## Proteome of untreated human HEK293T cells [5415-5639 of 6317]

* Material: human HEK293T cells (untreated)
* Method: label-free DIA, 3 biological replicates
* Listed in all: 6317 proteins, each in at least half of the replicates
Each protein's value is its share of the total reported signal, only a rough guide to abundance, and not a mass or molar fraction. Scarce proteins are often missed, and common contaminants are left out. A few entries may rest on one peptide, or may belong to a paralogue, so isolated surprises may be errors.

| rank | gene | description | share (ppm) | detected in |
| --- | --- | --- | --- | --- |
| 5415 | ERI3 | ERI1 exoribonuclease 3 | 18 | 3/3 |
| 5416 | CEMIP2 | Cell surface hyaluronidase CEMIP2 | 18 | 3/3 |
| 5417 | RGPD5 | RANBP2-like and GRIP domain-containing protein 5/6 | 18 | 3/3 |
| 5418 | DPH7 | Diphthine methyltransferase | 18 | 3/3 |
| 5419 | DAB2 | Disabled homolog 2 | 18 | 3/3 |
| 5420 | LXN | Latexin | 18 | 3/3 |
| 5421 | GTF2H4 | General transcription factor IIH subunit 4 | 18 | 3/3 |
| 5422 | PDF | Peptide deformylase, mitochondrial | 18 | 3/3 |
| 5423 | CDC6 | Cell division control protein 6 homolog | 18 | 3/3 |
| 5424 | SVIP | Small VCP/p97-interacting protein | 18 | 3/3 |
| 5425 | PTPN12 | Tyrosine-protein phosphatase non-receptor type 12 | 18 | 3/3 |
| 5426 | SMARCD1 | SWI/SNF-related matrix-associated actin-dependent regulator of chromatin subfamily D member 1 | 18 | 3/3 |
| 5427 | ZMIZ1 | Zinc finger MIZ domain-containing protein 1 | 18 | 3/3 |
| 5428 | PNISR | Arginine/serine-rich protein PNISR | 18 | 3/3 |
| 5429 | PDZD8 | PDZ domain-containing protein 8 | 18 | 3/3 |
| 5430 | TUT7 | Terminal uridylyltransferase 7 | 18 | 3/3 |
| 5431 | IFT74 | Intraflagellar transport protein 74 homolog | 18 | 3/3 |
| 5432 | SIRT5 | NAD-dependent protein deacylase sirtuin-5, mitochondrial | 18 | 3/3 |
| 5433 | NGRN | Neugrin | 18 | 3/3 |
| 5434 | TRAPPC13 | Trafficking protein particle complex subunit 13 | 18 | 3/3 |
| 5435 | SNX11 | Sorting nexin-11 | 18 | 3/3 |
| 5436 | CASP9 | Caspase-9 | 18 | 3/3 |
| 5437 | APPL2 | DCC-interacting protein 13-beta | 18 | 3/3 |
| 5438 | DROSHA | Ribonuclease 3 | 18 | 3/3 |
| 5439 | RARS2 | Probable arginine--tRNA ligase, mitochondrial | 18 | 3/3 |
| 5440 | CNNM4 | Metal transporter CNNM4 | 18 | 3/3 |
| 5441 | GATB | Glutamyl-tRNA(Gln) amidotransferase subunit B, mitochondrial | 18 | 3/3 |
| 5442 | NR2F2 | COUP transcription factor 2 | 18 | 3/3 |
| 5443 | OSBPL6 | Oxysterol-binding protein-related protein 6 | 18 | 3/3 |
| 5444 | ZBTB10 | Zinc finger and BTB domain-containing protein 10 | 18 | 3/3 |
| 5445 | CIBAR1 | CBY1-interacting BAR domain-containing protein 1 | 18 | 3/3 |
| 5446 | C11orf68 | UPF0696 protein C11orf68 | 18 | 2/3 |
| 5447 | FKBP14 | Peptidyl-prolyl cis-trans isomerase FKBP14 | 17 | 3/3 |
| 5448 | MAFG | Transcription factor MafG | 17 | 3/3 |
| 5449 | DUSP1 | Dual specificity protein phosphatase 1 | 17 | 3/3 |
| 5450 | DHRS11 | Dehydrogenase/reductase SDR family member 11 | 17 | 3/3 |
| 5451 | OTUD5 | OTU domain-containing protein 5 | 17 | 3/3 |
| 5452 | LSM10 | U7 snRNA-associated Sm-like protein LSm10 | 17 | 3/3 |
| 5453 | MMACHC | Cyanocobalamin reductase / alkylcobalamin dealkylase | 17 | 3/3 |
| 5454 | COL6A1 | Collagen alpha-1(VI) chain | 17 | 3/3 |
| 5455 | UPF2 | Regulator of nonsense transcripts 2 | 17 | 3/3 |
| 5456 | PTPN13 | Tyrosine-protein phosphatase non-receptor type 13 | 17 | 3/3 |
| 5457 | DNAJC6 | Auxilin | 17 | 2/3 |
| 5458 | PPP1R13B | Apoptosis-stimulating of p53 protein 1 | 17 | 3/3 |
| 5459 | MEX3A | RNA-binding protein MEX3A | 17 | 3/3 |
| 5460 | FBXO11 | F-box only protein 11 | 17 | 3/3 |
| 5461 | TEAD1 | Transcriptional enhancer factor TEF-1 | 17 | 3/3 |
| 5462 | DOCK5 | Dedicator of cytokinesis protein 5 | 17 | 3/3 |
| 5463 | THG1L | Probable tRNA(His) guanylyltransferase | 17 | 2/3 |
| 5464 | PRR11 | Proline-rich protein 11 | 17 | 3/3 |
| 5465 | ABCB6 | ATP-binding cassette sub-family B member 6 | 17 | 3/3 |
| 5466 | FIGNL1 | Fidgetin-like protein 1 | 17 | 3/3 |
| 5467 | LSM14B | Protein LSM14 homolog B | 17 | 3/3 |
| 5468 | INSR | Insulin receptor | 17 | 3/3 |
| 5469 | RABEP2 | Rab GTPase-binding effector protein 2 | 17 | 2/3 |
| 5470 | ALG13 | UDP-N-acetylglucosamine transferase subunit ALG13 | 17 | 3/3 |
| 5471 | KIN | DNA/RNA-binding protein KIN17 | 17 | 3/3 |
| 5472 | TCP11L1 | T-complex protein 11-like protein 1 | 17 | 3/3 |
| 5473 | CHP1 | Calcineurin B homologous protein 1 | 17 | 3/3 |
| 5474 | LPCAT3 | Lysophospholipid acyltransferase 5 | 17 | 3/3 |
| 5475 | CERCAM | Inactive glycosyltransferase 25 family member 3 | 17 | 3/3 |
| 5476 | DCAF12 | DDB1- and CUL4-associated factor 12 | 17 | 2/3 |
| 5477 | C2CD2 | C2 domain-containing protein 2 | 17 | 3/3 |
| 5478 | BANP | Protein BANP | 17 | 3/3 |
| 5479 | SLC39A14 | Metal cation symporter ZIP14 | 17 | 3/3 |
| 5480 | KRTCAP2 | Dolichyl-diphosphooligosaccharide--protein glycosyltransferase subunit KCP2 | 17 | 3/3 |
| 5481 | ATAD2B | ATPase family AAA domain-containing protein 2B | 17 | 3/3 |
| 5482 | ATG4C | Cysteine protease ATG4C | 17 | 3/3 |
| 5483 | MTRF1L | Peptide chain release factor 1-like, mitochondrial | 17 | 3/3 |
| 5484 | NFXL1 | NF-X1-type zinc finger protein NFXL1 | 17 | 3/3 |
| 5485 | PPP4C | Serine/threonine-protein phosphatase 4 catalytic subunit | 17 | 3/3 |
| 5486 | TXNDC16 | Thioredoxin domain-containing protein 16 | 17 | 3/3 |
| 5487 | NDUFAF7 | Protein arginine methyltransferase NDUFAF7, mitochondrial | 17 | 3/3 |
| 5488 | MRTFA | Myocardin-related transcription factor A | 17 | 3/3 |
| 5489 | MARK2 | Non-specific serine/threonine protein kinase | 17 | 3/3 |
| 5490 | PAXIP1 | PAX-interacting protein 1 | 17 | 3/3 |
| 5491 | IREB2 | Iron-responsive element-binding protein 2 | 17 | 2/3 |
| 5492 | TLK1 | Serine/threonine-protein kinase tousled-like 1 | 17 | 3/3 |
| 5493 | PECR | Peroxisomal trans-2-enoyl-CoA reductase | 17 | 3/3 |
| 5494 | TRPC4AP | Short transient receptor potential channel 4-associated protein | 17 | 3/3 |
| 5495 | PPP1R2 | Protein phosphatase inhibitor 2 | 17 | 3/3 |
| 5496 | SYK | Tyrosine-protein kinase SYK | 17 | 3/3 |
| 5497 | WDR59 | GATOR2 complex protein WDR59 | 17 | 3/3 |
| 5498 | GGCX | Vitamin K-dependent gamma-carboxylase | 17 | 3/3 |
| 5499 | GTF2H2/GTF2H2C | General transcription factor IIH subunit 2 | 17 | 3/3 |
| 5500 | NES | Nestin | 17 | 3/3 |
| 5501 | TRIM47 | E3 ubiquitin-protein ligase TRIM47 | 17 | 3/3 |
| 5502 | MT-ND4 | NADH-ubiquinone oxidoreductase chain 4 | 17 | 3/3 |
| 5503 | ARG2 | Arginase-2, mitochondrial | 17 | 3/3 |
| 5504 | GFOD2 | Glucose-fructose oxidoreductase domain-containing protein 2 | 17 | 3/3 |
| 5505 | SWSAP1 | ATPase SWSAP1 | 17 | 3/3 |
| 5506 | TXN2 | Thioredoxin, mitochondrial | 17 | 3/3 |
| 5507 | CPNE8 | Copine-8 | 17 | 3/3 |
| 5508 | SLC35E1 | Solute carrier family 35 member E1 | 17 | 3/3 |
| 5509 | MAFF | Transcription factor MafF | 17 | 3/3 |
| 5510 | ARID4B | AT-rich interactive domain-containing protein 4B | 17 | 3/3 |
| 5511 | NEK6 | Serine/threonine-protein kinase Nek6 | 17 | 3/3 |
| 5512 | CENPX | Centromere protein X | 17 | 3/3 |
| 5513 | IBTK | Inhibitor of Bruton tyrosine kinase | 16 | 3/3 |
| 5514 | SEC14L2 | SEC14-like protein 2 | 16 | 3/3 |
| 5515 | GTF2H5 | General transcription factor IIH subunit 5 | 16 | 3/3 |
| 5516 | FHL3 | Four and a half LIM domains protein 3 | 16 | 3/3 |
| 5517 | KIFC3 | Kinesin-like protein KIFC3 | 16 | 3/3 |
| 5518 | EFNB2 | Ephrin-B2 | 16 | 3/3 |
| 5519 | RAB6C | Ras-related protein Rab-6C | 16 | 3/3 |
| 5520 | KIF21A | Kinesin-like protein KIF21A | 16 | 3/3 |
| 5521 | SHQ1 | Protein SHQ1 homolog | 16 | 3/3 |
| 5522 | MYADM | Myeloid-associated differentiation marker | 16 | 3/3 |
| 5523 | ADAM10 | Disintegrin and metalloproteinase domain-containing protein 10 | 16 | 3/3 |
| 5524 | CNOT6L | CCR4-NOT transcription complex subunit 6-like | 16 | 3/3 |
| 5525 | ARHGEF12 | Rho guanine nucleotide exchange factor 12 | 16 | 3/3 |
| 5526 | RBBP9 | Serine hydrolase RBBP9 | 16 | 3/3 |
| 5527 | DDHD1 | Phospholipase DDHD1 | 16 | 3/3 |
| 5528 | FSD1 | Fibronectin type III and SPRY domain-containing protein 1 | 16 | 3/3 |
| 5529 | TOP3A | DNA topoisomerase 3-alpha | 16 | 3/3 |
| 5530 | SHCBP1 | SHC SH2 domain-binding protein 1 | 16 | 3/3 |
| 5531 | SNX19 | Sorting nexin-19 | 16 | 3/3 |
| 5532 | SH3PXD2A | SH3 and PX domain-containing protein 2A | 16 | 3/3 |
| 5533 | WDR47 | WD repeat-containing protein 47 | 16 | 3/3 |
| 5534 | NSD3 | Histone-lysine N-methyltransferase NSD3 | 16 | 3/3 |
| 5535 | CCDC88A | Girdin | 16 | 3/3 |
| 5536 | RAB12 | Ras-related protein Rab-12 | 16 | 3/3 |
| 5537 | PTPRK | Receptor-type tyrosine-protein phosphatase kappa | 16 | 3/3 |
| 5538 | NUBPL | Iron-sulfur cluster transfer protein NUBPL | 16 | 3/3 |
| 5539 | PLCB4 | 1-phosphatidylinositol 4,5-bisphosphate phosphodiesterase beta-4 | 16 | 3/3 |
| 5540 | SDF2 | Stromal cell-derived factor 2 | 16 | 3/3 |
| 5541 | RAMACL | RNA guanine-N7 methyltransferase-activating subunit-like protein | 16 | 3/3 |
| 5542 | BLM | RecQ-like DNA helicase BLM | 16 | 3/3 |
| 5543 | TGFBRAP1 | Transforming growth factor-beta receptor-associated protein 1 | 16 | 3/3 |
| 5544 | LDLR | Low-density lipoprotein receptor | 16 | 3/3 |
| 5545 | PTGR2 | Prostaglandin reductase 2 | 16 | 2/3 |
| 5546 | TAF3 | Transcription initiation factor TFIID subunit 3 | 16 | 3/3 |
| 5547 | OSBPL7 | Oxysterol-binding protein-related protein 7 | 16 | 3/3 |
| 5548 | DOCK1 | Dedicator of cytokinesis protein 1 | 16 | 3/3 |
| 5549 | SENP1 | Sentrin-specific protease 1 | 16 | 3/3 |
| 5550 | BPNT2 | Golgi-resident adenosine 3',5'-bisphosphate 3'-phosphatase | 16 | 3/3 |
| 5551 | CPEB2 | Cytoplasmic polyadenylation element-binding protein 2 | 16 | 3/3 |
| 5552 | MTFR1L | Mitochondrial fission regulator 1-like | 16 | 3/3 |
| 5553 | CENATAC | Centrosomal AT-AC splicing factor | 16 | 3/3 |
| 5554 | PTER | N-acetyltaurine hydrolase | 16 | 2/3 |
| 5555 | NSMCE3 | Non-structural maintenance of chromosomes element 3 homolog | 16 | 3/3 |
| 5556 | NEPRO | Nucleolus and neural progenitor protein | 16 | 3/3 |
| 5557 | POLL | DNA polymerase lambda | 16 | 3/3 |
| 5558 | CAPN15 | Calpain-15 | 16 | 3/3 |
| 5559 | NUDT11 | Diphosphoinositol polyphosphate phosphohydrolase 3-beta | 16 | 2/3 |
| 5560 | RBM4B | RNA-binding protein 4B | 16 | 3/3 |
| 5561 | MYO9B | Unconventional myosin-IXb | 16 | 3/3 |
| 5562 | CLCN3 | H(+)/Cl(-) exchange transporter 3 | 16 | 3/3 |
| 5563 | BARGIN | Bargin | 16 | 3/3 |
| 5564 | GGA3 | ADP-ribosylation factor-binding protein GGA3 | 16 | 2/3 |
| 5565 | SHISA2 | Protein shisa-2 homolog | 16 | 3/3 |
| 5566 | MGA | MAX gene-associated protein | 16 | 3/3 |
| 5567 | FERMT1 | Fermitin family homolog 1 | 16 | 3/3 |
| 5568 | SGMS1 | Phosphatidylcholine:ceramide cholinephosphotransferase 1 | 16 | 3/3 |
| 5569 | NKX2-5 | Homeobox protein Nkx-2.5 | 16 | 2/3 |
| 5570 | RASA1 | Ras GTPase-activating protein 1 | 16 | 3/3 |
| 5571 | CAMKK1 | Calcium/calmodulin-dependent protein kinase kinase 1 | 16 | 3/3 |
| 5572 | PHKA1 | Phosphorylase b kinase regulatory subunit alpha, skeletal muscle isoform | 16 | 3/3 |
| 5573 | RTL8C | Retrotransposon Gag-like protein 8C | 16 | 3/3 |
| 5574 | FMNL3 | Formin-like protein 3 | 16 | 3/3 |
| 5575 | CTH | Cystathionine gamma-lyase | 16 | 3/3 |
| 5576 | HDAC7 | Histone deacetylase 7 | 16 | 3/3 |
| 5577 | PMS1 | PMS1 protein homolog 1 | 16 | 3/3 |
| 5578 | CHML | Rab proteins geranylgeranyltransferase component A 2 | 16 | 3/3 |
| 5579 | BBS7 | BBSome complex member BBS7 | 16 | 3/3 |
| 5580 | MID1IP1 | Mid1-interacting protein 1 | 16 | 3/3 |
| 5581 | CEP104 | Centrosomal protein of 104 kDa | 16 | 2/3 |
| 5582 | GM2A | Ganglioside GM2 activator | 16 | 3/3 |
| 5583 | CROT | Peroxisomal carnitine O-octanoyltransferase | 16 | 3/3 |
| 5584 | TBC1D22A | TBC1 domain family member 22A | 16 | 3/3 |
| 5585 | ABHD17B | Alpha/beta hydrolase domain-containing protein 17B | 16 | 3/3 |
| 5586 | KBTBD11 | Kelch repeat and BTB domain-containing protein 11 | 16 | 3/3 |
| 5587 | TMEM132A | Transmembrane protein 132A | 16 | 2/3 |
| 5588 | GPRASP3 | G protein-coupled receptor associated sorting protein 3 | 15 | 2/3 |
| 5589 | LONP2 | Lon protease homolog 2, peroxisomal | 15 | 3/3 |
| 5590 | CAMK4 | Calcium/calmodulin-dependent protein kinase type IV | 15 | 3/3 |
| 5591 | SH3GL3 | Endophilin-A3 | 15 | 3/3 |
| 5592 | LRIG1 | Leucine-rich repeats and immunoglobulin-like domains protein 1 | 15 | 2/3 |
| 5593 | NUDT4 | Diphosphoinositol polyphosphate phosphohydrolase 2 | 15 | 3/3 |
| 5594 | MICAL3 | [F-actin]-monooxygenase MICAL3 | 15 | 3/3 |
| 5595 | PLEKHM2 | Pleckstrin homology domain-containing family M member 2 | 15 | 3/3 |
| 5596 | KIF16B | Kinesin-like protein KIF16B | 15 | 2/3 |
| 5597 | HMCES | Abasic site processing protein HMCES | 15 | 3/3 |
| 5598 | KIAA0319L | Dyslexia-associated protein KIAA0319-like protein | 15 | 2/3 |
| 5599 | RND3 | Rho-related GTP-binding protein RhoE | 15 | 3/3 |
| 5600 | NCAM1 | Neural cell adhesion molecule 1 | 15 | 3/3 |
| 5601 | BMP2K | BMP-2-inducible protein kinase | 15 | 3/3 |
| 5602 | ATRX | Transcriptional regulator ATRX | 15 | 3/3 |
| 5603 | APTX | Aprataxin | 15 | 2/3 |
| 5604 | EIF2AK4 | eIF-2-alpha kinase GCN2 | 15 | 3/3 |
| 5605 | RBM47 | RNA-binding protein 47 | 15 | 3/3 |
| 5606 | TMPPE | Transmembrane protein with metallophosphoesterase domain | 15 | 3/3 |
| 5607 | RLIM | E3 ubiquitin-protein ligase RLIM | 15 | 3/3 |
| 5608 | KDM4B | Lysine-specific demethylase 4B | 15 | 3/3 |
| 5609 | WEE1 | Wee1-like protein kinase | 15 | 3/3 |
| 5610 | SMAD9 | Mothers against decapentaplegic homolog 9 | 15 | 3/3 |
| 5611 | CAMSAP1 | Calmodulin-regulated spectrin-associated protein 1 | 15 | 3/3 |
| 5612 | POMT2 | Protein O-mannosyl-transferase 2 | 15 | 3/3 |
| 5613 | NFKBIB | NF-kappa-B inhibitor beta | 15 | 3/3 |
| 5614 | MAD2L1BP | MAD2L1-binding protein | 15 | 3/3 |
| 5615 | KNSTRN | Small kinetochore-associated protein | 15 | 3/3 |
| 5616 | LYRM2 | LYR motif-containing protein 2 | 15 | 2/3 |
| 5617 | ATG7 | Ubiquitin-like modifier-activating enzyme ATG7 | 15 | 3/3 |
| 5618 | MAP3K1 | Mitogen-activated protein kinase kinase kinase 1 | 15 | 3/3 |
| 5619 | TACC2 | Transforming acidic coiled-coil-containing protein 2 | 15 | 3/3 |
| 5620 | STK38L | Serine/threonine-protein kinase 38-like | 15 | 3/3 |
| 5621 | ITPRIP | Inositol 1,4,5-trisphosphate receptor-interacting protein | 15 | 3/3 |
| 5622 | AMD1 | S-adenosylmethionine decarboxylase proenzyme | 15 | 3/3 |
| 5623 | KCTD10 | BTB/POZ domain-containing adapter for CUL3-mediated RhoA degradation protein 3 | 15 | 3/3 |
| 5624 | RWDD4 | RWD domain-containing protein 4 | 15 | 3/3 |
| 5625 | RAC2 | Ras-related C3 botulinum toxin substrate 2 | 15 | 3/3 |
| 5626 | REEP5 | Receptor expression-enhancing protein 5 | 15 | 2/3 |
| 5627 | PTPRE | Receptor-type tyrosine-protein phosphatase epsilon | 15 | 2/3 |
| 5628 | AKAP11 | A-kinase anchor protein 11 | 15 | 3/3 |
| 5629 | CRCP | DNA-directed RNA polymerase III subunit RPC9 | 15 | 3/3 |
| 5630 | DNMBP | Dynamin-binding protein | 15 | 3/3 |
| 5631 | CARNMT1 | Carnosine N-methyltransferase | 15 | 3/3 |
| 5632 | IGSF3 | Immunoglobulin superfamily member 3 | 15 | 3/3 |
| 5633 | GPN2 | GPN-loop GTPase 2 | 15 | 3/3 |
| 5634 | ZBTB11 | Zinc finger and BTB domain-containing protein 11 | 15 | 3/3 |
| 5635 | MTG1 | Mitochondrial ribosome-associated GTPase 1 | 15 | 3/3 |
| 5636 | COBLL1 | Cordon-bleu protein-like 1 | 15 | 3/3 |
| 5637 | OSCP1 | Protein OSCP1 | 15 | 3/3 |
| 5638 | LIN54 | Protein lin-54 homolog | 15 | 3/3 |
| 5639 | ZBTB21 | Zinc finger and BTB domain-containing protein 21 | 15 | 3/3 |